# SUN domain-containing protein (5569218) in Aedes aegypti

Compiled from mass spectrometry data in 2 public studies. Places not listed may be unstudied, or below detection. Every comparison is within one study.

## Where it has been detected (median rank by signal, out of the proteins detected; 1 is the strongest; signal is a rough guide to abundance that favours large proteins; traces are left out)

Aag-2 cells  rank 480 of 1400 (1 study)
Aag-2 cells (Aedes aegypti with Chikungunya virus)  rank 830 of 1300 (1 study)
testis (Aedes aegypti with Wolbachia pipientis)  rank 1200 of 2400 (1 study)

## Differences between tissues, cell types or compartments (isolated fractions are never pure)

early embryo vs testis [Aedes aegypti]: quantified only in testis (n=3)